# VIT_13s0019g03860 – ATP synthase subunit d, mitochondrial in Vitis vinifera

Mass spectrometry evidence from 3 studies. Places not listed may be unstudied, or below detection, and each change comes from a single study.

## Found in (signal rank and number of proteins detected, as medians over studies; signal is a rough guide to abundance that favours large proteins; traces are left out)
* leaf petiole	no. 55 of 3900 (1 study)
* leaf petiole (Vitis vinifera with Grapevine red blotch virus)	no. 99 of 4000 (1 study)
* berry skin (Vitis vinifera with Vitis labrusca)	no. 51 of 820 (1 study)
* berry skin (Vitis vinifera with Vitis berlandieri with Vitis riparia)	no. 130 of 1000 (1 study)
* leaf	no. 340 of 2900 (1 study)
* leaf (Vitis vinifera with Grapevine red blotch virus)	no. 390 of 3000 (1 study)
* berry skin	no. 240 of 1000 (1 study)
* berry mesocarp	no. 400 of 1400 (1 study)
* young leaf	no. 1300 of 2400 (1 study)
* young leaf (Vitis vinifera with Grapevine red blotch virus)	no. 1500 of 2400 (1 study)

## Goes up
* post-veraison vs veraison [berry mesocarp of Niagara Rosada grapevine]: 1.7× (n=3)

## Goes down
* veraison vs pre-veraison [berry mesocarp of Niagara Rosada grapevine]: 1.7× (n=3)
* Grapevine red blotch virus infection vs non-infected [leaf petioles of field-grown Gamay grapevines]: 1.6× (n=3)